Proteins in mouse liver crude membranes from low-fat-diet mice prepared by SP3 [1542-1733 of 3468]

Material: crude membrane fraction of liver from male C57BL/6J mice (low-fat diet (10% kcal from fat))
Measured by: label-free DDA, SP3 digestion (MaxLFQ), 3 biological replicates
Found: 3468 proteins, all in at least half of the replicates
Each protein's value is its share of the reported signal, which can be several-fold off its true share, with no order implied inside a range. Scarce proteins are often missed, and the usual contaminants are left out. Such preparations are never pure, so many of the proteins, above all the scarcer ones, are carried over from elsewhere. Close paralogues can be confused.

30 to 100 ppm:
Monoacylglycerol lipase ABHD6 (Abhd6) [annotated in: late endosome membrane and lysosome]
Lysophosphatidic acid phosphatase type 6 (Acp6) [annotated in: mitochondrion]
Acyl-CoA synthetase short-chain family member 3, mitochondrial (Acss3) [annotated in: mitochondrion]
Beta-actin-like protein 2 (Actbl2) [annotated in: cytoplasm and cytoskeleton]
Adenylosuccinate lyase (Adsl)
Mitochondrial inner membrane m-AAA protease component AFG3L1 (Afg3l1) [annotated in: mitochondrion]
Mitochondrial inner membrane m-AAA protease component AFG3L2 (Afg3l2) [annotated in: mitochondrion]
Activator of 90 kDa heat shock protein ATPase homolog 1 (Ahsa1) [annotated in: cytoplasm and cytosol]
Adenylate kinase isoenzyme 1 (Ak1) [annotated in: cytoplasm]
A-kinase anchor protein 1, mitochondrial (Akap1) [annotated in: mitochondrion and endoplasmic reticulum]
1,5-anhydro-D-fructose reductase (Akr1e2) [annotated in: cytoplasm]
Acidic leucine-rich nuclear phosphoprotein 32 family member B (Anp32b) [annotated in: nucleus]
Annexin A3 (Anxa3)
AP-1 complex subunit mu-1 (Ap1m1) [annotated in: Golgi and cytoplasmic vesicle]
Apolipoprotein C-I (Apoc1) [annotated in: secreted]
Apolipoprotein C-II (Apoc2) [annotated in: secreted]
Rho GDP-dissociation inhibitor 2 (Arhgdib) [annotated in: cytoplasm and cytosol]
Acid ceramidase (Asah1) [annotated in: lysosome and secreted]
Outer mitochondrial transmembrane helix translocase (Atad1) [annotated in: mitochondrion and peroxisome]
Biglycan (Bgn) [annotated in: secreted and extracellular space]
S-methylmethionine--homocysteine S-methyltransferase BHMT2 (Bhmt2)
Biliverdin reductase A (Blvra) [annotated in: cytoplasm and cytosol]
Transcription factor BTF3 homolog 4 (Btf3l4)
eIF5-mimic protein 2 (Bzw1)
F-actin-capping protein subunit alpha-1 (Capza1) [annotated in: cytoplasm and cytoskeleton]
Vacuolar fusion protein CCZ1 homolog (Ccz1) [annotated in: lysosome]
Chloride intracellular channel protein 1 (Clic1) [annotated in: nucleus and cytoplasm]
Mitochondrial disaggregase (Clpb) [annotated in: mitochondrion]
Putative lipid scramblase CLPTM1 (Clptm1) [annotated in: membrane]
Cytochrome c oxidase assembly factor 3 homolog, mitochondrial (Coa3) [annotated in: mitochondrion]
COP9 signalosome complex subunit 3 (Cops3) [annotated in: cytoplasm and nucleus]
COP9 signalosome complex subunit 4 (Cops4) [annotated in: cytoplasm and nucleus]
COP9 signalosome complex subunit 7a (Cops7a) [annotated in: cytoplasm and nucleus]
Ubiquinone biosynthesis monooxygenase COQ6, mitochondrial (Coq6) [annotated in: mitochondrion and Golgi]
Coronin-1C (Coro1c) [annotated in: cell membrane and cell projection]
Ceruloplasmin (Cp) [annotated in: secreted]
Carboxypeptidase N subunit 2 (Cpn2) [annotated in: secreted]
Casein kinase I isoform alpha (Csnk1a1) [annotated in: cytoplasm and cytoskeleton]
Cytochrome P450 2C54 (Cyp2c54) [annotated in: endoplasmic reticulum and microsome membrane]
Cytochrome P450 2C55 (Cyp2c55) [annotated in: endoplasmic reticulum and microsome membrane]
Cytochrome P450 3A25 (Cyp3a25) [annotated in: endoplasmic reticulum and microsome membrane]
DDB1- and CUL4-associated factor 8 (Dcaf8) [annotated in: nucleus and cytoplasm]
Decorin (Dcn) [annotated in: secreted and extracellular space]
Delta(24)-sterol reductase (Dhcr24) [annotated in: endoplasmic reticulum and Golgi]
Disks large homolog 1 (Dlg1) [annotated in: cell membrane and basolateral cell membrane]
Dynamin-2 (Dnm2) [annotated in: cytoplasm and cytoskeleton]
Dynein light chain roadblock-type 1 (Dynlrb1) [annotated in: cytoplasm and cytoskeleton]
Eukaryotic translation initiation factor 2 subunit 3, Y-linked (Eif2s3y)
Eukaryotic translation initiation factor 3 subunit K (Eif3k) [annotated in: nucleus and cytoplasm]
Eukaryotic translation initiation factor 4E (Eif4e) [annotated in: cytoplasm and p-body]
Eukaryotic translation initiation factor 4 gamma 1 (Eif4g1) [annotated in: cytoplasm and nucleus]
Eukaryotic translation initiation factor 5B (Eif5b) [annotated in: cytoplasm]
Elongator complex protein 1 (Elp1) [annotated in: cytoplasm and nucleus]
Ectonucleotide pyrophosphatase/phosphodiesterase family member 1 (Enpp1) [annotated in: cell membrane and basolateral cell membrane]
Protein 4.1 (Epb41) [annotated in: nucleus and cytoplasm]
Endoplasmic reticulum resident protein 29 (Erp29) [annotated in: endoplasmic reticulum and melanosome]
Oxaloacetate tautomerase Fahd2a, mitochondrial (Fahd2a) [annotated in: mitochondrion]
Constitutive coactivator of PPAR-gamma-like protein 1 (FAM120A) [annotated in: cytoplasm and cell membrane]
IgG receptor FcRn large subunit p51 (Fcgrt) [annotated in: cell membrane and endosome membrane]
RNA-binding protein FUS (Fus) [annotated in: nucleus]
UDP-glucose 4-epimerase (Gale)
Trifunctional purine biosynthetic protein adenosine-3 (Gart)
Guanine deaminase (Gda)
Rab GDP dissociation inhibitor alpha (Gdi1) [annotated in: cytoplasm and Golgi]
ATPase GET3 (Get3) [annotated in: cytoplasm and endoplasmic reticulum]
FAD-linked sulfhydryl oxidase ALR (Gfer) [annotated in: mitochondrion]
Elongation factor G, mitochondrial (Gfm1) [annotated in: mitochondrion]
GDP-L-fucose synthase (Gfus)
Glia maturation factor beta (Gmfb)
Guanine nucleotide-binding protein subunit alpha-11 (Gna11) [annotated in: cell membrane and cytoplasm]
Glycerol-3-phosphate dehydrogenase 1-like protein (Gpd1l) [annotated in: cytoplasm]
Eukaryotic peptide chain release factor GTP-binding subunit ERF3A (Gspt1)
Histone H1.1 (H1-1) [annotated in: nucleus and chromosome]
Histidine--tRNA ligase, cytoplasmic (Hars1) [annotated in: cytoplasm]
3 beta-hydroxysteroid dehydrogenase type 7 (Hsd3b7) [annotated in: endoplasmic reticulum]
Heat shock protein 105 kDa (Hsph1) [annotated in: cytoplasm and nucleus]
E3 ubiquitin-protein ligase HUWE1 (Huwe1) [annotated in: cytoplasm and nucleus]
Hyaluronidase-2 (Hyal2) [annotated in: cell membrane]
Insulin-degrading enzyme (Ide) [annotated in: cytoplasm and cytosol]
Indoleamine 2,3-dioxygenase 2 (Ido2)
Immunity-related GTPase family M protein 3 (Igtp) [annotated in: endoplasmic reticulum and cytoplasmic vesicle membrane]
Interleukin enhancer-binding factor 2 (Ilf2) [annotated in: nucleus and nucleolus]
Scaffold protein ILK (Ilk) [annotated in: cell junction and focal adhesion]
2-hydroxyacyl-CoA lyase 2 (Ilvbl) [annotated in: endoplasmic reticulum]
Inositol monophosphatase 1 (Impa1) [annotated in: cytoplasm]
Inter-alpha-trypsin inhibitor heavy chain H2 (Itih2) [annotated in: secreted]
KH domain-containing, RNA-binding, signal transduction-associated protein 1 (Khdrbs1) [annotated in: nucleus and cytoplasm]
Trans-L-3-hydroxyproline dehydratase (L3hypdh)
Protein lin-7 homolog C (Lin7c) [annotated in: cell membrane and basolateral cell membrane]
Lamin-B2 (Lmnb2) [annotated in: nucleus]
Amine oxidase [flavin-containing] A (Maoa) [annotated in: mitochondrion]
S-adenosylmethionine synthase isoform type-2 (Mat2a)
Protein MEMO1 (Memo1)
Methionine aminopeptidase 1 (Metap1) [annotated in: cytoplasm]
Transport and Golgi organization protein 1 homolog (Mia3) [annotated in: endoplasmic reticulum]
MICOS complex subunit Mic10 (Micos10) [annotated in: mitochondrion]
Protein MIX23 (Mix23)
Large ribosomal subunit protein uL10m (Mrpl10) [annotated in: mitochondrion]
Large ribosomal subunit protein bL21m (Mrpl21) [annotated in: mitochondrion]
Large ribosomal subunit protein mL41 (Mrpl41) [annotated in: mitochondrion]
Large ribosomal subunit protein mL49 (Mrpl49) [annotated in: mitochondrion]
Large ribosomal subunit protein bL9m (Mrpl9) [annotated in: mitochondrion]
Small ribosomal subunit protein uS12m (Mrps12) [annotated in: mitochondrion]
Small ribosomal subunit protein uS15m (Mrps15) [annotated in: mitochondrion]
Small ribosomal subunit protein uS17m (Mrps17) [annotated in: mitochondrion]
Small ribosomal subunit protein mS27 (Mrps27) [annotated in: cytoplasm and mitochondrion]
Large ribosomal subunit protein mL65 (Mrps30) [annotated in: mitochondrion]
Small ribosomal subunit protein uS5m (Mrps5) [annotated in: mitochondrion]
Small ribosomal subunit protein uS7m (Mrps7) [annotated in: mitochondrion]
S-methyl-5'-thioadenosine phosphorylase (Mtap) [annotated in: cytoplasm and nucleus]
NADH-ubiquinone oxidoreductase chain 1 (Mtnd1) [annotated in: mitochondrion]
Metaxin-1 (Mtx1) [annotated in: mitochondrion]
N-alpha-acetyltransferase 50 (Naa50) [annotated in: cytoplasm and nucleus]
Alpha-soluble NSF attachment protein (Napa) [annotated in: cell membrane]
Arylamine N-acetyltransferase 2 (Nat2) [annotated in: cytoplasm]
Cysteine desulfurase (Nfs1) [annotated in: mitochondrion]
Nucleoside diphosphate kinase 3 (Nme3) [annotated in: mitochondrion and cytoplasm]
Nucleolar protein 58 (Nop58) [annotated in: nucleus and nucleolus]
Probable aminopeptidase NPEPL1 (Npepl1)
NAD(P)H dehydrogenase [quinone] 1 (Nqo1) [annotated in: cytoplasm and cytosol]
5'(3')-deoxyribonucleotidase, cytosolic type (Nt5c) [annotated in: cytoplasm]
5'-nucleotidase (Nt5e) [annotated in: cell membrane]
Acyl-coenzyme A diphosphatase NUDT19 (Nudt19) [annotated in: peroxisome]
Ubiquitin thioesterase OTUB1 (Otub1) [annotated in: cytoplasm]
Ig lambda-1 chain V region (P01723)
Ig gamma-3 chain C region (P03987) [annotated in: cell membrane and secreted]
28 kDa heat- and acid-stable phosphoprotein (Pdap1)
[Pyruvate dehydrogenase (acetyl-transferring)] kinase isozyme 2, mitochondrial (Pdk2) [annotated in: mitochondrion]
Peroxisomal membrane protein PEX14 (Pex14) [annotated in: peroxisome]
ATP-dependent 6-phosphofructokinase, liver type (Pfkl) [annotated in: cytoplasm]
Phosphoglycerate mutase 2 (Pgam2)
Serine/threonine-protein phosphatase PGAM5, mitochondrial (Pgam5) [annotated in: mitochondrion]
Plasminogen (Plg) [annotated in: secreted]
Perilipin-3 (Plin3) [annotated in: lipid droplet and endosome membrane]
Polymerase delta-interacting protein 2 (Poldip2) [annotated in: mitochondrion and nucleus]
Phosphopantothenate--cysteine ligase (Ppcs)
Protoporphyrinogen oxidase (Ppox) [annotated in: mitochondrion]
Serine/threonine-protein phosphatase PP1-beta catalytic subunit (Ppp1cb) [annotated in: cytoplasm and nucleus]
Serine/threonine-protein phosphatase 2A 56 kDa regulatory subunit gamma isoform (Ppp2r5c) [annotated in: nucleus and chromosome]
Prolargin (Prelp) [annotated in: secreted and extracellular space]
cAMP-dependent protein kinase type II-alpha regulatory subunit (Prkar2a) [annotated in: cytoplasm and cell membrane]
Pre-mRNA-processing-splicing factor 8 (Prpf8) [annotated in: nucleus]
Ribose-phosphate pyrophosphokinase 2 (Prps2)
Small ribosomal subunit protein mS39 (Ptcd3) [annotated in: mitochondrion]
Prostaglandin reductase 2 (Ptgr2) [annotated in: cytoplasm]
Phosphatidylglycerophosphatase and protein-tyrosine phosphatase 1 (Ptpmt1) [annotated in: mitochondrion]
Glycogen phosphorylase, muscle form (Pygm)
Uncharacterized protein C1orf50 homolog (Q5EBG8)
Ras-related protein Rab-9A (Rab9a) [annotated in: cell membrane and endoplasmic reticulum]
Ras-related protein Ral-B (Ralb) [annotated in: cell membrane and midbody]
RNA-binding protein Raly (Raly) [annotated in: nucleus]
Reactive oxygen species modulator 1 (Romo1) [annotated in: mitochondrion]
Ras suppressor protein 1 (Rsu1)
RNA transcription, translation and transport factor protein (RTRAF) [annotated in: nucleus and cytoplasm]
Scaffold attachment factor B2 (Safb2) [annotated in: cytoplasm and nucleus]
Spliceosome associated factor 3, U4/U6 recycling protein (Sart3) [annotated in: nucleus and nucleoplasm]
Scavenger receptor class B member 1 (Scarb1) [annotated in: cell membrane and membrane]
Stromal cell-derived factor 2-like protein 1 (Sdf2l1) [annotated in: endoplasmic reticulum]
Protein adenylyltransferase SelO, mitochondrial (Selenoo) [annotated in: mitochondrion]
Selenide, water dikinase 1 (Sephs1) [annotated in: cell membrane and nucleus]
Septin-11 (Septin11) [annotated in: cytoplasm and cytoskeleton]
Septin-2 (Septin2) [annotated in: cytoplasm and cytoskeleton]
S-phase kinase-associated protein 1 (Skp1)
Mitochondrial adenyl nucleotide antiporter SLC25A25 (Slc25a25) [annotated in: mitochondrion]
Sodium- and chloride-dependent betaine transporter (Slc6a12) [annotated in: basolateral cell membrane and cell membrane]
Synaptosomal-associated protein 23 (Snap23) [annotated in: cell membrane and synapse]
U1 small nuclear ribonucleoprotein A (Snrpa) [annotated in: nucleus]
Small nuclear ribonucleoprotein F (Snrpf) [annotated in: cytoplasm and cytosol]
Sorting nexin-5 (Snx5) [annotated in: endosome and early endosome]
Spectrin beta chain, non-erythrocytic 1 (Sptbn1) [annotated in: cytoplasm and cytoskeleton]
Sorcin (Sri) [annotated in: cytoplasm and sarcoplasmic reticulum membrane]
Signal recognition particle 19 kDa protein (Srp19) [annotated in: cytoplasm and nucleus]
Signal recognition particle subunit SRP68 (Srp68) [annotated in: cytoplasm and nucleus]
Serine/arginine-rich splicing factor 3 (Srsf3) [annotated in: nucleus and cytoplasm]
Metalloreductase STEAP4 (Steap4) [annotated in: cell membrane and Golgi]
Serine-threonine kinase receptor-associated protein (Strap) [annotated in: cytoplasm and nucleus]
Syntaxin-12 (Stx12) [annotated in: endosome membrane and Golgi]
Synaptophysin-like protein 1 (Sypl1) [annotated in: cytoplasmic vesicle membrane and melanosome]
Transport and Golgi organization 2 homolog (Tango2) [annotated in: cytoplasm and mitochondrion]
Tubulin-specific chaperone A (Tbca) [annotated in: cytoplasm and cytoskeleton]
Mitochondrial import inner membrane translocase subunit Tim17-B (Timm17b) [annotated in: mitochondrion]
Mitochondrial import inner membrane translocase subunit Tim9 (Timm9) [annotated in: mitochondrion]
Transmembrane 6 superfamily member 2 (Tm6sf2) [annotated in: endoplasmic reticulum]
Transmembrane 9 superfamily member 2 (Tm9sf2) [annotated in: endosome membrane and Golgi]
Tetraspanin-31 (Tspan31) [annotated in: membrane]
UBX domain-containing protein 4 (Ubxn4) [annotated in: endoplasmic reticulum and nucleus]
Uridine 5'-monophosphate synthase (Umps)
Deubiquitinating protein VCPIP1 (Vcpip1) [annotated in: nucleus and cytoplasm]
Pantetheinase (Vnn1) [annotated in: cell membrane]
Vacuolar protein sorting-associated protein 26A (Vps26a) [annotated in: cytoplasm and endosome membrane]
Vesicle transport through interaction with t-SNAREs homolog 1B (Vti1b) [annotated in: early endosome membrane and late endosome membrane]
Centromere/kinetochore protein zw10 homolog (Zw10) [annotated in: cytoplasm and endoplasmic reticulum]